**Protein abundance in Streptomyces sp. M7 cells grown on glucose (rows 1–224 of 1797)**

Streptomyces sp. M7 is a soil actinobacterium that can remove the organochlorine insecticide lindane from culture media and soils. These cultures were grown with glucose as the carbon source, and whole-cell protein extracts were digested with trypsin and measured by label-free LC-MS/MS against the strain's own predicted protein database.

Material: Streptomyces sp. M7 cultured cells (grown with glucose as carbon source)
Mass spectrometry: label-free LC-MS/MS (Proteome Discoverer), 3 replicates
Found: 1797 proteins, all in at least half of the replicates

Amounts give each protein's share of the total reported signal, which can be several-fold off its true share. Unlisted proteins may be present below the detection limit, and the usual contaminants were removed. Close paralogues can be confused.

| Rank | Gene or accession | Description | Share (%) |
| --- | --- | --- | --- |
| 1 | 1760.12.peg.3932 | Translation elongation factor Tu | 2.9 |
| 2 | 1760.12.peg.1044 | NAD-dependent glyceraldehyde-3-phosphate dehydrogenase (EC 1.2.1.12) | 2.3 |
| 3 | 1760.12.peg.5515 | NAD-dependent glyceraldehyde-3-phosphate dehydrogenase (EC 1.2.1.12) | 2.1 |
| 4 | 1760.12.peg.3791 | Malate dehydrogenase (EC 1.1.1.37) | 1.6 |
| 5 | 1760.12.peg.2944 | Aconitate hydratase (EC 4.2.1.3) | 1.4 |
| 6 | 1760.12.peg.3857 | Heat shock protein 60 family chaperone GroEL | 1.4 |
| 7 | 1760.12.peg.3858 | Heat shock protein 60 family co-chaperone GroES | 1.3 |
| 8 | 1760.12.peg.1989 | Catalase (EC 1.11.1.6) / Peroxidase (EC 1.11.1.7) | 1.3 |
| 9 | 1760.12.peg.3258 | Heat shock protein 60 family chaperone GroEL | 1.3 |
| 10 | 1760.12.peg.4410 | Tellurium resistance protein TerD | 1 |
| 11 | 1760.12.peg.479 | superoxide dismutase | 1 |
| 12 | 1760.12.peg.3275 | Tellurium resistance protein TerD | 0.96 |
| 13 | 1760.12.peg.4589 | Dihydrolipoamide dehydrogenase (EC 1.8.1.4) | 0.88 |
| 14 | 1760.12.peg.6925 | Universal stress protein family | 0.86 |
| 15 | 1760.12.peg.6926 | Alcohol dehydrogenase (EC 1.1.1.1) | 0.85 |
| 16 | 1760.12.peg.6723 | hypothetical protein | 0.85 |
| 17 | 1760.12.peg.61 | Translation elongation factor Tu | 0.82 |
| 18 | 1760.12.peg.6866 | peptide ABC transporter peptide-binding protein,putative | 0.79 |
| 19 | 1760.12.peg.3805 | Succinyl-CoA ligase | 0.79 |
| 20 | 1760.12.peg.3356 | Thiosulfate sulfurtransferase, rhodanese (EC 2.8.1.1) | 0.77 |
| 21 | 1760.12.peg.3897 | DNA-directed RNA polymerase alpha subunit (EC 2.7.7.6) | 0.75 |
| 22 | 1760.12.peg.1062 | Transaldolase (EC 2.2.1.2) | 0.74 |
| 23 | 1760.12.peg.1063 | Transketolase (EC 2.2.1.1) | 0.74 |
| 24 | 1760.12.peg.4246 | FIG01123697: hypothetical protein | 0.72 |
| 25 | 1760.12.peg.2544 | Chaperone protein DnaK | 0.71 |
| 26 | 1760.12.peg.2566 | Fructose-bisphosphate aldolase class II (EC 4.1.2.13) | 0.68 |
| 27 | 1760.12.peg.4363 | triphenylmethane reductase (TMR)-like protein | 0.67 |
| 28 | 1760.12.peg.363 | Citrate synthase (si) (EC 2.3.3.1) | 0.65 |
| 29 | 1760.12.peg.202 | Aldehyde dehydrogenase (EC 1.2.1.3) | 0.65 |
| 30 | 1760.12.peg.985 | SSU ribosomal protein S1p | 0.61 |
| 31 | 1760.12.peg.5104 | Polyribonucleotide nucleotidyltransferase (EC 2.7.7.8) | 0.61 |
| 32 | 1760.12.peg.4227 | Enolase (EC 4.2.1.11) | 0.61 |
| 33 | 1760.12.peg.1045 | Phosphoglycerate kinase (EC 2.7.2.3) | 0.6 |
| 34 | 1760.12.peg.2137 | Isocitrate dehydrogenase | 0.6 |
| 35 | 1760.12.peg.3946 | Aspartate aminotransferase (EC 2.6.1.1) | 0.6 |
| 36 | 1760.12.peg.3804 | Succinyl-CoA ligase | 0.6 |
| 37 | 1760.12.peg.153 | Thioredoxin reductase (EC 1.8.1.9) | 0.55 |
| 38 | 1760.12.peg.4868 | Ketol-acid reductoisomerase (EC 1.1.1.86) | 0.55 |
| 39 | 1760.12.peg.2933 | L-arabinose-binding periplasmic protein precursor AraF (TC 3.A.1.2.2) | 0.54 |
| 40 | 1760.12.peg.2381 | DNA polymerase III beta subunit (EC 2.7.7.7) | 0.53 |
| 41 | 1760.12.peg.936 | Pyruvate kinase (EC 2.7.1.40) | 0.53 |
| 42 | 1760.12.peg.1046 | Triosephosphate isomerase (EC 5.3.1.1) | 0.52 |
| 43 | 1760.12.peg.7022 | Carbonic anhydrase (EC 4.2.1.1) | 0.52 |
| 44 | 1760.12.peg.4869 | D-3-phosphoglycerate dehydrogenase (EC 1.1.1.95) | 0.48 |
| 45 | 1760.12.peg.3669 | Valyl-tRNA synthetase (EC 6.1.1.9) | 0.46 |
| 46 | 1760.12.peg.837 |  | 0.46 |
| 47 | 1760.12.peg.6717 | Universal stress protein family | 0.43 |
| 48 | 1760.12.peg.4571 | Glutamine synthetase type I (EC 6.3.1.2) | 0.42 |
| 49 | 1760.12.peg.1221 | putative sporulation-control gene | 0.41 |
| 50 | 1760.12.peg.3675 | Cell division trigger factor (EC 5.2.1.8) | 0.41 |
| 51 | 1760.12.peg.2914 | Hemoprotein HemQ, essential component of heme biosynthetic pathway in Gram-positive bacteria | 0.4 |
| 52 | 1760.12.peg.2624 | tellurium resistance protein | 0.39 |
| 53 | 1760.12.peg.5762 | Peptidyl-prolyl cis-trans isomerase (EC 5.2.1.8) | 0.39 |
| 54 | 1760.12.peg.3355 | probable sseC protein | 0.39 |
| 55 | 1760.12.peg.1565 | S-adenosylmethionine synthetase (EC 2.5.1.6) | 0.39 |
| 56 | 1760.12.peg.3848 | Inosine-5'-monophosphate dehydrogenase (EC 1.1.1.205) | 0.38 |
| 57 | 1760.12.peg.3933 | Translation elongation factor G | 0.37 |
| 58 | 1760.12.peg.1050 | Glucose-6-phosphate isomerase (EC 5.3.1.9) | 0.37 |
| 59 | 1760.12.peg.1591 | 6,7-dimethyl-8-ribityllumazine synthase (EC 2.5.1.78) | 0.36 |
| 60 | 1760.12.peg.2625 | hypothetical protein | 0.36 |
| 61 | 1760.12.peg.4977 | Translation elongation factor Ts | 0.36 |
| 62 | 1760.12.peg.4393 | Acyl carrier protein | 0.35 |
| 63 | 1760.12.peg.1550 | Translation elongation factor P | 0.35 |
| 64 | 1760.12.peg.1957 | CRP-like regulatory protein | 0.34 |
| 65 | 1760.12.peg.3319 | Phosphoglycerate mutase (EC 5.4.2.1) | 0.33 |
| 66 | 1760.12.peg.4306 | Adenosylhomocysteinase (EC 3.3.1.1) | 0.33 |
| 67 | 1760.12.peg.6063 | 6-phosphogluconate dehydrogenase, decarboxylating (EC 1.1.1.44) | 0.33 |
| 68 | 1760.12.peg.2360 | Inositol-1-phosphate synthase (EC 5.5.1.4) | 0.33 |
| 69 | 1760.12.peg.2085 | 6-phosphogluconate dehydrogenase, decarboxylating (EC 1.1.1.44) | 0.32 |
| 70 | 1760.12.peg.3230 | FIG01125793: hypothetical protein | 0.32 |
| 71 | 1760.12.peg.2457 | Aspartyl-tRNA synthetase (EC 6.1.1.12) @ Aspartyl-tRNA(Asn) synthetase (EC 6.1.1.23) | 0.31 |
| 72 | 1760.12.peg.3849 | Inosine-5'-monophosphate dehydrogenase (EC 1.1.1.205) | 0.31 |
| 73 | 1760.12.peg.6066 | Glucose-6-phosphate 1-dehydrogenase (EC 1.1.1.49) | 0.31 |
| 74 | 1760.12.peg.4192 | Phosphoenolpyruvate carboxylase (EC 4.1.1.31) | 0.31 |
| 75 | 1760.12.peg.85 | FIG01120810: hypothetical protein | 0.3 |
| 76 | 1760.12.peg.6050 | PTPS-like type 4 | 0.29 |
| 77 | 1760.12.peg.3212 | Phosphoserine aminotransferase (EC 2.6.1.52) | 0.28 |
| 78 | 1760.12.peg.5531 | Universal stress protein family | 0.27 |
| 79 | 1760.12.peg.1061 | Glucose-6-phosphate 1-dehydrogenase (EC 1.1.1.49) | 0.27 |
| 80 | 1760.12.peg.6919 | regulatory protein, LuxR:Response regulator receiver | 0.27 |
| 81 | 1760.12.peg.4588 | Dihydrolipoamide acyltransferase component of branched-chain alpha-keto acid dehydrogenase complex (EC 2.3.1.168) | 0.27 |
| 82 | 1760.12.peg.6067 | Transaldolase (EC 2.2.1.2) | 0.27 |
| 83 | 1760.12.peg.3938 | DNA-directed RNA polymerase beta subunit (EC 2.7.7.6) | 0.26 |
| 84 | 1760.12.peg.3674 | ATP-dependent Clp protease proteolytic subunit (EC 3.4.21.92) | 0.25 |
| 85 | 1760.12.peg.5111 | Dihydrodipicolinate synthase (EC 4.2.1.52) | 0.25 |
| 86 | 1760.12.peg.1708 | Phosphoribosylaminoimidazole-succinocarboxamide synthase (EC 6.3.2.6) | 0.24 |
| 87 | 1760.12.peg.3414 | Branched-chain amino acid ABC transporter, amino acid-binding protein (TC 3.A.1.4.1) | 0.24 |
| 88 | 1760.12.peg.3261 | Threonine synthase (EC 4.2.3.1) | 0.24 |
| 89 | 1760.12.peg.3939 | LSU ribosomal protein L7/L12 (P1/P2) | 0.24 |
| 90 | 1760.12.peg.2694 | Aldehyde dehydrogenase (EC 1.2.1.3) | 0.24 |
| 91 | 1760.12.peg.1085 | 2,3,4,5-tetrahydropyridine-2,6-dicarboxylate N-succinyltransferase (EC 2.3.1.117) | 0.23 |
| 92 | 1760.12.peg.452 | Membrane alanine aminopeptidase N (EC 3.4.11.2) | 0.22 |
| 93 | 1760.12.peg.1722 | Phosphoribosylformylglycinamidine cyclo-ligase (EC 6.3.3.1) | 0.22 |
| 94 | 1760.12.peg.7023 | Non-heme chloroperoxidase (EC 1.11.1.10) | 0.22 |
| 95 | 1760.12.peg.4438 | SCC53.30c, unknown, len: 160aa | 0.22 |
| 96 | 1760.12.peg.1540 | Alanyl-tRNA synthetase (EC 6.1.1.7) | 0.22 |
| 97 | 1760.12.peg.2642 | cAMP-binding proteins - catabolite gene activator and regulatory subunit of cAMP-dependent protein kinases | 0.21 |
| 98 | 1760.12.peg.2968 | putative monooxygenase | 0.21 |
| 99 | 1760.12.peg.772 | Catalase (EC 1.11.1.6) | 0.21 |
| 100 | 1760.12.peg.6920 | NAD-dependent glyceraldehyde-3-phosphate dehydrogenase (EC 1.2.1.12) | 0.21 |
| 101 | 1760.12.peg.6417 | Electron transfer flavoprotein, alpha subunit | 0.21 |
| 102 | 1760.12.peg.6064 | Glucose-6-phosphate isomerase (EC 5.3.1.9) | 0.21 |
| 103 | 1760.12.peg.912 | ATP synthase alpha chain (EC 3.6.3.14) | 0.21 |
| 104 | 1760.12.peg.4711 | 2-keto-3-deoxy-D-arabino-heptulosonate-7-phosphate synthase II (EC 2.5.1.54) | 0.2 |
| 105 | 1760.12.peg.6620 | UDP-glucose 4-epimerase (EC 5.1.3.2) | 0.2 |
| 106 | 1760.12.peg.2307 | Seryl-tRNA synthetase (EC 6.1.1.11) | 0.2 |
| 107 | 1760.12.peg.6502 | Xylose isomerase (EC 5.3.1.5) | 0.19 |
| 108 | 1760.12.peg.822 | Nickel-dependent superoxide dismutase (EC 1.15.1.1) | 0.19 |
| 109 | 1760.12.peg.914 | ATP synthase beta chain (EC 3.6.3.14) | 0.19 |
| 110 | 1760.12.peg.562 | Cystathionine gamma-lyase (EC 4.4.1.1) | 0.19 |
| 111 | 1760.12.peg.3937 | DNA-directed RNA polymerase beta' subunit (EC 2.7.7.6) | 0.19 |
| 112 | 1760.12.peg.4874 | Delta-1-pyrroline-5-carboxylate dehydrogenase (EC 1.5.1.12) | 0.19 |
| 113 | 1760.12.peg.2464 | Methionyl-tRNA synthetase (EC 6.1.1.10) | 0.19 |
| 114 | 1760.12.peg.4709 | putative bacterioferritin | 0.19 |
| 115 | 1760.12.peg.3835 | GMP synthase [glutamine-hydrolyzing] (EC 6.3.5.2) | 0.18 |
| 116 | 1760.12.peg.4365 | hypothetical protein | 0.18 |
| 117 | 1760.12.peg.1245 | Alanine dehydrogenase (EC 1.4.1.1) | 0.18 |
| 118 | 1760.12.peg.3651 | LSU ribosomal protein L21p | 0.18 |
| 119 | 1760.12.peg.6068 | Transketolase (EC 2.2.1.1) | 0.18 |
| 120 | 1760.12.peg.2820 | Ferredoxin--sulfite reductase, actinobacterial type (EC 1.8.7.1) | 0.17 |
| 121 | 1760.12.peg.3575 | putative metalloprotease | 0.17 |
| 122 | 1760.12.peg.1402 | FKBP-type peptidyl-prolyl cis-trans isomerases 1 | 0.17 |
| 123 | 1760.12.peg.4585 | Pyruvate dehydrogenase E1 component (EC 1.2.4.1) | 0.17 |
| 124 | 1760.12.peg.2329 | Hydroxymethylpyrimidine phosphate synthase ThiC | 0.17 |
| 125 | 1760.12.peg.3673 | ATP-dependent Clp protease proteolytic subunit (EC 3.4.21.92) | 0.17 |
| 126 | 1760.12.peg.6065 | OpcA, an allosteric effector of glucose-6-phosphate dehydrogenase, actinobacterial | 0.17 |
| 127 | 1760.12.peg.2600 | Aspartokinase (EC 2.7.2.4) | 0.16 |
| 128 | 1760.12.peg.3905 | LSU ribosomal protein L15p (L27Ae) | 0.16 |
| 129 | 1760.12.peg.1593 | ATP phosphoribosyltransferase (EC 2.4.2.17) | 0.16 |
| 130 | 1760.12.peg.1692 | Dihydroxy-acid dehydratase (EC 4.2.1.9) | 0.16 |
| 131 | 1760.12.peg.2382 | 6-phosphogluconate dehydrogenase, decarboxylating (EC 1.1.1.44) | 0.16 |
| 132 | 1760.12.peg.4976 | SSU ribosomal protein S2p (SAe) | 0.16 |
| 133 | 1760.12.peg.668 | FIG01127148: hypothetical protein | 0.16 |
| 134 | 1760.12.peg.4324 | Protein export cytoplasm protein SecA ATPase RNA helicase (TC 3.A.5.1.1) | 0.15 |
| 135 | 1760.12.peg.3448 | Glutamate synthase | 0.15 |
| 136 | 1760.12.peg.507 | Non-specific DNA-binding protein HBsu | 0.15 |
| 137 | 1760.12.peg.3666 | Nucleoside diphosphate kinase (EC 2.7.4.6) | 0.15 |
| 138 | 1760.12.peg.535 | Biotin carboxylase of acetyl-CoA carboxylase (EC 6.3.4.14) / Biotin carboxyl carrier protein of acetyl-CoA carboxylase | 0.15 |
| 139 | 1760.12.peg.2386 | DNA gyrase subunit A (EC 5.99.1.3) | 0.15 |
| 140 | 1760.12.peg.2556 | FIG01124005: hypothetical protein | 0.15 |
| 141 | 1760.12.peg.508 | NADP-dependent malic enzyme (EC 1.1.1.40) | 0.15 |
| 142 | 1760.12.peg.3547 | Glycyl-tRNA synthetase (EC 6.1.1.14) | 0.15 |
| 143 | 1760.12.peg.40 | 3-oxoacyl-[acyl-carrier protein] reductase (EC 1.1.1.100) | 0.14 |
| 144 | 1760.12.peg.1413 | multi-component regulatory system-10, containing roadblock/LC7 domain | 0.14 |
| 145 | 1760.12.peg.6917 | Pyruvate formate-lyase (EC 2.3.1.54) | 0.14 |
| 146 | 1760.12.peg.1674 | ATP-dependent Clp protease, ATP-binding subunit ClpC / Negative regulator of genetic competence clcC/mecB | 0.14 |
| 147 | 1760.12.peg.4517 | NADPH-dependent F420 reductase | 0.14 |
| 148 | 1760.12.peg.3776 | Serine hydroxymethyltransferase (EC 2.1.2.1) | 0.14 |
| 149 | 1760.12.peg.3042 | two-component system response regulator | 0.14 |
| 150 | 1760.12.peg.762 | Collagen alpha 1(I) chain precursor | 0.14 |
| 151 | 1760.12.peg.2295 | Xaa-Pro aminopeptidase (EC 3.4.11.9) | 0.14 |
| 152 | 1760.12.peg.5053 | Translation initiation factor 2 | 0.13 |
| 153 | 1760.12.peg.7058 | TerD protein, stress response | 0.13 |
| 154 | 1760.12.peg.894 | Threonine synthase (EC 4.2.3.1) | 0.13 |
| 155 | 1760.12.peg.2606 | putative peptidase | 0.13 |
| 156 | 1760.12.peg.4409 | Alkyl hydroperoxide reductase subunit C-like protein | 0.13 |
| 157 | 1760.12.peg.3745 | Succinate dehydrogenase flavoprotein subunit (EC 1.3.99.1) | 0.13 |
| 158 | 1760.12.peg.1396 | Proteasome subunit beta (EC 3.4.25.1), bacterial | 0.13 |
| 159 | 1760.12.peg.1075 | Iron-sulfur cluster assembly protein SufD | 0.13 |
| 160 | 1760.12.peg.7083 | glutamate-binding protein of ABC transporter system | 0.13 |
| 161 | 1760.12.peg.4407 | Pyruvate dehydrogenase E1 component (EC 1.2.4.1) | 0.13 |
| 162 | 1760.12.peg.4849 | Aspartyl/Glutamyl-tRNA amidotransferase subunit A (EC 6.3.5.6/7) | 0.13 |
| 163 | 1760.12.peg.1378 | Glycerol kinase (EC 2.7.1.30) | 0.13 |
| 164 | 1760.12.peg.2369 | Thioredoxin reductase (EC 1.8.1.9) | 0.13 |
| 165 | 1760.12.peg.5869 | Pyruvate,phosphate dikinase (EC 2.7.9.1) | 0.13 |
| 166 | 1760.12.peg.3229 | FIG01125793: hypothetical protein | 0.12 |
| 167 | 1760.12.peg.3798 | IMP cyclohydrolase (EC 3.5.4.10) / Phosphoribosylaminoimidazolecarboxamide formyltransferase (EC 2.1.2.3) | 0.12 |
| 168 | 1760.12.peg.3632 | Zn-dependent protease with chaperone function | 0.12 |
| 169 | 1760.12.peg.828 | NAD-dependent malic enzyme (EC 1.1.1.38) | 0.12 |
| 170 | 1760.12.peg.4829 | Oligopeptide ABC transporter, periplasmic oligopeptide-binding protein OppA (TC 3.A.1.5.1) | 0.12 |
| 171 | 1760.12.peg.4329 | NAD-specific glutamate dehydrogenase (EC 1.4.1.2), large form | 0.12 |
| 172 | 1760.12.peg.1393 | Bacterial proteasome-activating AAA-ATPase (PAN) | 0.12 |
| 173 | 1760.12.peg.3035 | FIG01122115: hypothetical protein | 0.12 |
| 174 | 1760.12.peg.2461 | DUF1696 domain-containing protein | 0.12 |
| 175 | 1760.12.peg.3620 | Leucyl-tRNA synthetase (EC 6.1.1.4) | 0.12 |
| 176 | 1760.12.peg.104 | Adenylosuccinate lyase (EC 4.3.2.2) | 0.12 |
| 177 | 1760.12.peg.5039 | Prolyl-tRNA synthetase (EC 6.1.1.15) | 0.12 |
| 178 | 1760.12.peg.4023 | Cold shock protein CspD | 0.12 |
| 179 | 1760.12.peg.4636 | Phosphoribosylformimino-5-aminoimidazole carboxamide ribotide isomerase (EC 5.3.1.16) / Acting phosphoribosylanthranilate isomerase (EC 5.3.1.24) | 0.12 |
| 180 | 1760.12.peg.1954 | Xylulose-5-phosphate phosphoketolase (EC 4.1.2.9) | 0.12 |
| 181 | 1760.12.peg.5008 | Omega-amino acid--pyruvate aminotransferase (EC 2.6.1.18) | 0.12 |
| 182 | 1760.12.peg.2141 | protease | 0.12 |
| 183 | 1760.12.peg.6386 | Dihydrolipoamide dehydrogenase (EC 1.8.1.4) | 0.12 |
| 184 | 1760.12.peg.5258 | Probable carboxyvinyl-carboxyphosphonate phosphorylmutase (EC 2.7.8.23) | 0.12 |
| 185 | 1760.12.peg.3927 | NADP-specific glutamate dehydrogenase (EC 1.4.1.4) | 0.12 |
| 186 | 1760.12.peg.2322 | Biosynthetic Aromatic amino acid aminotransferase beta (EC 2.6.1.57) | 0.12 |
| 187 | 1760.12.peg.4080 | Lysyl-tRNA synthetase (class I) (EC 6.1.1.6) | 0.12 |
| 188 | 1760.12.peg.740 | Sulfur carrier protein adenylyltransferase ThiF | 0.11 |
| 189 | 1760.12.peg.2442 | D-alanyl-D-alanine carboxypeptidase (EC 3.4.16.4) | 0.11 |
| 190 | 1760.12.peg.944 | COG3118: Thioredoxin domain-containing protein EC-YbbN | 0.11 |
| 191 | 1760.12.peg.3347 |  | 0.11 |
| 192 | 1760.12.peg.1450 | 3-hydroxybutyryl-CoA dehydrogenase (EC 1.1.1.157) | 0.11 |
| 193 | 1760.12.peg.3254 | hypothetical protein | 0.11 |
| 194 | 1760.12.peg.5817 | Dienelactone hydrolase family | 0.11 |
| 195 | 1760.12.peg.641 | 4-hydroxy-3-methylbut-2-enyl diphosphate reductase (EC 1.17.1.2) | 0.11 |
| 196 | 1760.12.peg.1555 | Dihydroorotase (EC 3.5.2.3) | 0.11 |
| 197 | 1760.12.peg.1721 | Amidophosphoribosyltransferase (EC 2.4.2.14) | 0.11 |
| 198 | 1760.12.peg.3067 | zinc protease | 0.1 |
| 199 | 1760.12.peg.6885 | hypothetical protein | 0.1 |
| 200 | 1760.12.peg.4721 | ROK family protein (putative glucokinase) | 0.1 |
| 201 | 1760.12.peg.5441 | probable methyltransferase | 0.1 |
| 202 | 1760.12.peg.4672 | Cell division protein FtsZ (EC 3.4.24.-) | 0.099 |
| 203 | 1760.12.peg.2536 | Non-heme chloroperoxidase (EC 1.11.1.10) | 0.098 |
| 204 | 1760.12.peg.4411 | Tellurium resistance protein TerD | 0.098 |
| 205 | 1760.12.peg.2708 | Hypoxanthine-guanine phosphoribosyltransferase (EC 2.4.2.8) | 0.098 |
| 206 | 1760.12.peg.3907 | SSU ribosomal protein S5p (S2e) | 0.097 |
| 207 | 1760.12.peg.5549 | FIG01123697: hypothetical protein | 0.097 |
| 208 | 1760.12.peg.3795 | Methylenetetrahydrofolate dehydrogenase (NADP+) (EC 1.5.1.5) / Methenyltetrahydrofolate cyclohydrolase (EC 3.5.4.9) | 0.097 |
| 209 | 1760.12.peg.5557 | Cysteine synthase (EC 2.5.1.47) | 0.096 |
| 210 | 1760.12.peg.1401 | FKBP-type peptidyl-prolyl cis-trans isomerase FkpA precursor (EC 5.2.1.8) | 0.095 |
| 211 | 1760.12.peg.2920 | Uroporphyrinogen III decarboxylase (EC 4.1.1.37) | 0.094 |
| 212 | 1760.12.peg.323 | Putative Desferrioxamine E transporter | 0.093 |
| 213 | 1760.12.peg.4241 | Cystathionine beta-synthase (EC 4.2.1.22) | 0.093 |
| 214 | 1760.12.peg.1703 | Phosphoribosylamine--glycine ligase (EC 6.3.4.13) | 0.092 |
| 215 | 1760.12.peg.4653 | FIG01121171: hypothetical protein | 0.092 |
| 216 | 1760.12.peg.1074 | Iron-sulfur cluster assembly protein SufB | 0.092 |
| 217 | 1760.12.peg.824 | putative methyltransferase | 0.091 |
| 218 | 1760.12.peg.2240 | Uracil phosphoribosyltransferase (EC 2.4.2.9) | 0.09 |
| 219 | 1760.12.peg.2385 | DNA gyrase subunit B (EC 5.99.1.3) | 0.089 |
| 220 | 1760.12.peg.6276 | Phosphoenolpyruvate-dihydroxyacetone phosphotransferase (EC 2.7.1.121), dihydroxyacetone binding subunit DhaK | 0.089 |
| 221 | 1760.12.peg.4878 | 3-isopropylmalate dehydrogenase (EC 1.1.1.85) | 0.089 |
| 222 | 1760.12.peg.933 | 6-phosphofructokinase (EC 2.7.1.11) | 0.088 |
| 223 | 1760.12.peg.2792 | FIG01126337: hypothetical protein | 0.088 |
| 224 | 1760.12.peg.1199 | Enoyl-[acyl-carrier-protein] reductase | 0.088 |

Translation elongation factor Tu, two copies of glyceraldehyde-3-phosphate dehydrogenase, malate dehydrogenase, aconitase and the GroEL/GroES chaperonin head the list, as expected for actively growing bacteria using sugar through glycolysis and the citric acid cycle. Oxidative stress enzymes such as catalase-peroxidase and superoxide dismutase also rank high. Many proteins carry only automated annotations or are listed as hypothetical.